**SERPING1 (Plasma protease C1 inhibitor) in Homo sapiens (entries 1 to 280 of 560)**

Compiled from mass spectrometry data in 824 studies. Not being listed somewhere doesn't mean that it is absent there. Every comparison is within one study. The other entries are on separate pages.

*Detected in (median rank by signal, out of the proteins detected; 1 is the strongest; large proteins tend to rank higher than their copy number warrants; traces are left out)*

  surgical drain fluid: #16 of 1700 (1 study)
  amniotic fluid: #30 of 1700 (2 studies, 21 to 40)
  drain fluid: #29 of 1500 (1 study)
  aortic valve: #51 of 3800 (1 study)
  bile: #38 of 2000 (2 studies, 32 to 43)
  aqueous humor: #28 of 700 (7 studies, 18 to 69)
  dermal interstitial fluid: #44 of 1300 (1 study)
  follicular fluid: #30 of 590 (2 studies, 22 to 39)
  IVF culture medium: #12 of 88 (1 study)
  bronchoalveolar lavage fluid (Homo sapiens with Severe acute respiratory syndrome coronavirus 2): #36 of 720 (1 study)
  NP/inner annulus fibrosus: #45 of 990 (1 study)
  cerebrospinal fluid: #37 of 650 (33 studies, middle half 32 to 47)
  olfactory mucosa: #87 of 3300 (1 study)
  mural thrombus: #64 of 1700 (1 study)
  urine: #42 of 700 (16 studies, middle half 34 to 61)
  wound fluid: #44 of 750 (1 study)
  skull bone marrow: #110 of 4300 (1 study)
  blood plasma (Homo sapiens with Severe acute respiratory syndrome coronavirus 2): #30 of 290 (1 study)
  nucleus pulposus: #38 of 450 (2 studies, 21 to 55)
  exhaled breath condensate: #30 of 270 (1 study)
  blood serum: #32 of 310 (37 studies, middle half 25 to 43)
  bronchoalveolar lavage fluid: #82 of 1800 (5 studies, 32 to 120)
  blood plasma: #34 of 310 (80 studies, middle half 26 to 44)
  seroma fluid: #28 of 210 (1 study)
  sonicate fluid: #84 of 1900 (2 studies, 57 to 110)
  exhaled breath condensate (Homo sapiens with Mycobacterium tuberculosis): #31 of 240 (1 study)
  blood: #62 of 950 (3 studies, 47 to 1000)
  inner annulus fibrosus: #64 of 970 (1 study)
  chorionic villi: #62 of 770 (1 study)
  gingival crevicular fluid (Homo sapiens with microbial community): #110 of 2500 (1 study)
  skull: #150 of 4200 (2 studies, 49 to 260)
  synovial fluid: #42 of 310 (3 studies, 41 to 47)
  nasal secretions: #90 of 1400 (1 study)
  feces: #62 of 610 (1 study)
  cerebrospinal fluid (Homo sapiens with Streptococcus pneumoniae): #32 of 160 (1 study)
  mitral valve: #110 of 1900 (2 studies, 110 to 120)
  outer annulus fibrosus: #110 of 1500 (1 study)
  dental calculus (microbial community with Homo sapiens): #26 of 78 (3 studies, 25 to 30)
  cord blood plasma: #37 of 150 (1 study)
  pancreatic β-like cell spheroids: #150 of 2400 (1 study)
  meninges: #170 of 2800 (2 studies, 150 to 190)
  liver metastasis: #280 of 7000 (1 study)
  dental calculus: #22 of 43 (2 studies, 17 to 27)
  ovarian tumor: #300 of 7300 (3 studies, 260 to 790)
  vitreous humor: #85 of 600 (4 studies, 31 to 120)
  vertebra bone marrow: #260 of 5400 (1 study)
  femoral artery: #220 of 3600 (1 study)
  carotid atherosclerotic plaque: #200 of 3000 (2 studies, 150 to 250)
  uterine fluid: #180 of 2400 (1 study)
  seminal vesicle: #160 of 1800 (1 study)
  lymph node perfusate: #160 of 1500 (1 study)
  metastatic pancreatic ductal adenocarcinoma tumor: #340 of 7000 (1 study)
  tear fluid: #190 of 2100 (8 studies, middle half 160 to 220)
  synovial membrane: #350 of 7000 (1 study)
  thoracic aorta: #370 of 6800 (1 study)
  trigeminal ganglion: #230 of 2300 (1 study)
  sputum: #150 of 960 (5 studies, 34 to 370)
  subcutaneous adipose tissue: #280 of 3100 (4 studies, 240 to 410)
  pelvis bone marrow: #370 of 5500 (1 study)
  thrombus: #210 of 1800 (2 studies, 110 to 320)
  pelvis: #380 of 5400 (1 study)
  peripheral nerve: #110 of 450 (1 study)
  skin: #280 of 2900 (13 studies, middle half 240 to 370)
  vertebra: #400 of 5700 (1 study)
  visceral adipose tissue: #260 of 2300 (3 studies, 190 to 280)
  breast milk: #120 of 460 (1 study)
  ovarian carcinoma: #380 of 4400 (1 study)
  pancreatic tumor: #420 of 5100 (4 studies, 210 to 1100)
  urinary bladder: #400 of 4600 (1 study)
  carotid artery: #220 of 1300 (2 studies, 200 to 240)
  infrarenal aorta: #300 of 2300 (1 study)
  platelet-rich fibrin: #84 of 180 (1 study)
  breast: #310 of 2300 (6 studies, 80 to 640)
  lung: #380 of 3400 (9 studies, middle half 250 to 550)
  left atrium: #480 of 5300 (1 study)
  right atrium: #500 of 5200 (2 studies, 490 to 510)
  lymph: #110 of 250 (1 study)
  pancreatic tumor stroma: #310 of 1900 (1 study)
  colon submucosa/wall: #400 of 3000 (1 study)
  sural nerve: #220 of 920 (1 study)
  abdominal aorta: #180 of 600 (1 study)
  oral squamous cell carcinoma: #510 of 4600 (1 study)
  myocardium: #410 of 2800 (1 study)
  medulloblastoma tumor: #700 of 8300 (1 study)
  vertebral bone marrow: #210 of 760 (1 study)
  temporal artery: #520 of 4200 (1 study)
  jaw bone: #110 of 190 (1 study)
  anus: #400 of 2600 (1 study)
  ECRF24 cells: #470 of 3300 (1 study)
  uterosacral ligament: #240 of 870 (1 study)
  saliva: #230 of 770 (7 studies, 84 to 520)
  dental pulp: #260 of 870 (1 study)
  pancreatic stroma: #400 of 2000 (1 study)
  left ventricle myocardium: #460 of 2700 (3 studies, 290 to 1700)
  intestine: #410 of 2200 (1 study)
  muscle-tendon tissue: #490 of 3000 (1 study)
  occipital artery: #580 of 4200 (1 study)
  left atrial appendage: #420 of 2200 (1 study)
  mature scar: #340 of 1400 (1 study)
  peritoneum: #160 of 320 (1 study)
  tear fluid and conjunctival cells: #300 of 1100 (1 study)
  lung tumor: #640 of 4700 (5 studies, 550 to 1300)
  cerebral thrombus: #220 of 530 (1 study)
  ovary: #560 of 3600 (2 studies, 160 to 970)
  glioblastoma tumor: #530 of 3100 (1 study)
  gingival crevicular fluid: #280 of 880 (1 study)
  medulloblastoma: #860 of 7700 (2 studies, 670 to 1000)
  mammary gland: #300 of 950 (1 study)
  primary hepatocytes: #730 of 5400 (2 studies, 600 to 870)
  nasal mucosa: #500 of 2400 (2 studies, 460 to 540)
  tumor interstitial fluid: #390 of 1400 (2 studies, 260 to 520)
  arterial media: #270 of 670 (1 study)
  thyroid gland: #670 of 4000 (3 studies, 520 to 740)
  right ventricle myocardium: #550 of 2600 (1 study)
  vestibular schwannoma: #250 of 530 (1 study)
  glioblastoma: #720 of 4300 (4 studies, 490 to 6300)
  glomeruli: #690 of 3800 (2 studies, 550 to 830)
  paraganglioma: #660 of 3500 (1 study)
  colon mucosa: #690 of 3700 (4 studies, 520 to 960)
  colon: #750 of 4300 (8 studies, middle half 630 to 840)
  dermis: #550 of 2300 (3 studies, 280 to 640)
  kidney cortex: #790 of 4600 (2 studies, 750 to 820)
  left ventricle: #830 of 5000 (5 studies, 420 to 1200)
  liver: #810 of 4700 (21 studies, middle half 700 to 900)
  gastric tumor stroma: #470 of 1500 (1 study)
  head and neck squamous cell carcinoma tumor: #1200 of 9200 (1 study)
  lung alveoli: #500 of 1700 (1 study)
  anterior lens capsule: #890 of 5500 (1 study)
  prostate: #620 of 2500 (3 studies, 600 to 1700)
  cartilage: #310 of 620 (1 study)
  right atrial appendage: #770 of 3900 (1 study)
  thyroid: #540 of 1900 (3 studies, 370 to 590)
  decidua: #540 of 1900 (1 study)
  kidney: #660 of 2700 (10 studies, middle half 530 to 920)
  amnion: #580 of 2100 (1 study)
  colorectal tumor: #820 of 4000 (5 studies, 500 to 1000)
  melanoma: #1000 of 6100 (2 studies, 740 to 1300)
  cardiac microtissue: #760 of 3300 (1 study)
  stool: #260 of 370 (1 study)
  coronary artery: #400 of 880 (1 study)
  lymph node: #600 of 2000 (1 study)
  adrenal gland: #1100 of 6300 (3 studies, 140 to 1300)
  red blood cells: #420 of 930 (1 study)
  oocytes: #610 of 1900 (1 study)
  pheochromocytoma cells: #840 of 3600 (1 study)
  semen: #500 of 1300 (2 studies, 120 to 880)
  rectal cancer: #920 of 4000 (1 study)
  heart: #830 of 3100 (4 studies, 360 to 1200)
  glomerulus: #640 of 1800 (5 studies, 450 to 1200)
  fibroblastic foci: #680 of 2000 (2 studies, 380 to 980)
  cholangiocytes: #1300 of 7500 (1 study)
  intervertebral disc: #570 of 1400 (1 study)
  tonsil: #920 of 3600 (2 studies, 490 to 1400)
  choroid plexus organoids: #1200 of 6300 (1 study)
  bile duct: #810 of 2800 (2 studies, 450 to 1200)
  heart left ventricle: #870 of 3100 (5 studies, 710 to 1100)
  inner limiting membrane: #410 of 670 (1 study)
  tumor: #1200 of 6200 (1 study)
  appendix: #720 of 2000 (1 study)
  platelets: #960 of 3500 (3 studies, 640 to 1500)
  metastatic tumor: #740 of 2100 (1 study)
  upper respiratory tract swabs (Homo sapiens with Severe acute respiratory syndrome coronavirus 2): #570 of 1200 (1 study)
  dermal fibroblasts: #1300 of 5800 (3 studies, 780 to 2900)
  pleura: #1200 of 5500 (1 study)
  placenta: #660 of 1600 (3 studies, 520 to 990)
  kidney tubulointerstitium: #1400 of 6800 (1 study)
  meningioma: #680 of 1600 (2 studies, 620 to 740)
  exocrine pancreas parenchyma: #840 of 2500 (1 study)
  type 1 skeletal muscle fibers: #750 of 1900 (1 study)
  Burkitt lymphoma tumor: #1200 of 4900 (1 study)
  esophagus: #1100 of 3400 (5 studies, 210 to 1800)
  type 2 skeletal muscle fibers: #790 of 1900 (1 study)
  liver spheroids: #1400 of 5900 (1 study)
  feces (microbial community with Homo sapiens): #1000 of 3000 (1 study)
  hepatocytes: #1100 of 3500 (7 studies, 630 to 1300)
  intervertebral disc (Homo sapiens with Mycobacterium tuberculosis): #690 of 1400 (1 study)
  breast tumor: #1000 of 3100 (8 studies, middle half 620 to 1100)
  skeletal muscle: #880 of 2200 (15 studies, middle half 750 to 980)
  gingiva: #740 of 1400 (1 study)
  hepatocyte spheroids: #1100 of 3200 (3 studies, 440 to 1400)
  maternal-fetal contact region: #690 of 1200 (1 study)
  substantia nigra: #1400 of 5200 (1 study)
  blood platelets: #1200 of 3700 (2 studies)
  Merkel cell carcinoma xenograft tumor (Homo sapiens with Mus musculus): #2100 of 11000 (1 study)
  melanoma tumor: #1100 of 2700 (1 study)
  pancreas: #1200 of 3600 (6 studies, 660 to 1700)
  ileum: #1300 of 3500 (1 study)
  exocrine pancreas: #1600 of 5800 (2 studies, 1400 to 1800)
  infected red blood cells (Plasmodium falciparum with Homo sapiens): #920 of 1900 (1 study)
  stratum corneum: #1300 of 3500 (1 study)
  epithelium overlying fibroblastic foci: #1100 of 2500 (1 study)
  monocyte-derived macrophages: #1500 of 5000 (6 studies, 470 to 4400)
  brain: #1700 of 5700 (2 studies, 1600 to 1700)
  embryo: #770 of 1200 (1 study)
  spleen: #1300 of 3200 (1 study)
  colorectal adenoma: #1700 of 5200 (2 studies, 1100 to 2200)
  transplanted colon organoids: #1900 of 6700 (1 study)
  epiretinal membrane: #800 of 1200 (1 study)
  brainstem: #1500 of 4000 (1 study)
  olfactory bulb: #1300 of 3000 (2 studies, 990 to 1600)
  soleus muscle: #1600 of 4700 (2 studies, 1000 to 2300)
  kidney tubules: #1700 of 5000 (1 study)
  tubulointerstitium: #870 of 1300 (1 study)
  Huh7 cells (Homo sapiens with SARS coronavirus): #2000 of 6500 (1 study)
  gastric tumor tissue immune cells: #990 of 1600 (1 study)
  pancreatic tumor epithelium: #1400 of 3200 (1 study)
  stem cell-derived islets: #1700 of 4700 (1 study)
  skeletal muscle fibers: #1200 of 2300 (6 studies, 600 to 1400)
  monocytes: #1400 of 3000 (1 study)
  cultured adipocytes: #2000 of 6000 (1 study)
  macrophages: #1500 of 3600 (2 studies, 1100 to 2000)
  oral squamous cell carcinoma tissue: #1100 of 1700 (1 study)
  interventricular septum: #1900 of 5400 (1 study)
  endometrium: #1600 of 4000 (1 study)
  adrenal medulla: #1300 of 2400 (1 study)
  sensorimotor cortex: #1500 of 3200 (1 study)
  prostate tumor orthograft (Homo sapiens with Mus musculus): #1400 of 2700 (1 study)
  induced regulatory T cells: #1600 of 3500 (1 study)
  craniopharyngioma: #1600 of 3600 (1 study)
  middle temporal gyrus: #1600 of 3200 (1 study)
  Huh7 xenograft tumor (Homo sapiens with Mus musculus): #1900 of 4400 (1 study)
  neutrophils: #2000 of 5000 (1 study)
  placenta barrier model: #2400 of 7000 (1 study)
  honeycomb cyst airway: #1700 of 3500 (1 study)
  sperm: #1500 of 2600 (3 studies, 64 to 5400)
  HUVEC: #2200 of 5400 (2 studies, 180 to 4200)
  white matter: #2500 of 6900 (1 study)
  frontal cortex: #2000 of 4100 (3 studies, 1100 to 2300)
  jejunal mucosa: #2500 of 6400 (1 study)
  high-grade glioma: #1800 of 3500 (2 studies, 1600 to 2000)
  synovial fibroblasts: #2400 of 6000 (1 study)
  premotor cortex: #1900 of 3700 (1 study)
  pancreatic neuroendocrine neoplasm: #2700 of 7000 (1 study)
  pancreatic duct-like organoids: #2300 of 5200 (2 studies, 1400 to 3200)
  iris: #1700 of 2800 (1 study)
  dorsolateral prefrontal cortex: #1700 of 2800 (1 study)
  dental plaque (microbial community with Homo sapiens): #1600 of 2500 (1 study)
  articular chondrocytes: #2800 of 7200 (1 study)
  colon organoids: #2900 of 7500 (1 study)
  T cells: #2200 of 4200 (2 studies, 1700 to 2700)
  3D bone model: #1900 of 3300 (1 study)
  occipital cortex: #2100 of 3800 (1 study)
  naive T cells: #2500 of 5400 (1 study)
  Huh7 cells: #3100 of 8200 (5 studies, 2800 to 4300)
  hESC-derived organoids: #2900 of 7200 (1 study)
  CA1 region of hippocampus: #2500 of 5300 (1 study)
  HepaRG cells: #1700 of 2400 (1 study)
  HEL cells: #2600 of 5500 (1 study)
  intermediate monocytes: #2200 of 4100 (1 study)
  gingival fibroblasts (Homo sapiens with Human alphaherpesvirus 1): #2500 of 5200 (1 study)
  cerebral cortex: #2600 of 5600 (3 studies, 1600 to 2900)
  teratoma: #2100 of 3400 (1 study)
  Calu-3 cells (Homo sapiens with Severe acute respiratory syndrome coronavirus 2): #3100 of 7500 (2 studies, 2800 to 3400)
  parietal cortex: #2200 of 3700 (1 study)
  temporal lobe: #2200 of 3800 (1 study)
  temporal cortex: #2500 of 4800 (2 studies, 1900 to 3200)
  activated CD4+ T cells: #2200 of 3400 (1 study)
  frontal lobe: #2000 of 3000 (1 study)
  pancreatic islets: #2500 of 4700 (3 studies, 1200 to 3000)
  cerebellum: #2300 of 3700 (3 studies, 1100 to 2600)
  perirhinal cortex: #2600 of 4900 (1 study)
  proximal tubular epithelial cells: #3200 of 6400 (1 study)
  iPSC-derived podocytes: #2300 of 3400 (1 study)
  AGS cells: #3200 of 6400 (2 studies, 2300 to 4200)
  mesenchymal stem cells: #3400 of 6800 (1 study)
  peripheral blood mononuclear cells: #3300 of 6300 (3 studies, 190 to 3600)
  dentate gyrus: #2900 of 4900 (1 study)
  cortical organoids: #3000 of 4900 (1 study)
  prefrontal cortex: #3100 of 5100 (2 studies, 1100 to 5000)
  Calu-3 cells: #3700 of 7400 (2 studies, 2500 to 4900)
  pericytes (Homo sapiens with Severe acute respiratory syndrome coronavirus 2): #3500 of 6500 (1 study)
  granulosa cells: #3400 of 5700 (1 study)
  hippocampus: #2800 of 4100 (1 study)
  retinal pigment epithelium: #3800 of 7100 (1 study)
  A2780 cells: #3900 of 7600 (2 studies, 3600 to 4100)
  AML cells: #3500 of 6000 (1 study)
  Huh7 cells (Homo sapiens with Severe acute respiratory syndrome coronavirus 2): #3900 of 7600 (1 study)
  pericytes (Homo sapiens with Human immunodeficiency virus 1 with Severe acute respiratory syndrome coronavirus 2): #3700 of 6500 (1 study)
  midbrain organoids: #3600 of 6300 (1 study)
  Ewing sarcoma xenograft tumors (Homo sapiens with Mus musculus): #3400 of 5600 (1 study)